== Salmo salar Complement C3-like (LOC106564830) ==

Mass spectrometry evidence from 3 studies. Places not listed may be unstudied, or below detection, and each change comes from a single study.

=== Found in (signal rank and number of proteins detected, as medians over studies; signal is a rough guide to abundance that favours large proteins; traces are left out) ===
  blood serum — #11 of 440 (1 study)
  blood plasma — #12 of 370 (1 study)
  pituitary gland — #1200 of 9400 (1 study)
  telencephalon — #3200 of 9700 (1 study)
  cerebellum — #3900 of 9300 (1 study)
  optic tectum — #4200 of 9400 (1 study)
  medulla oblongata — #4100 of 9100 (1 study)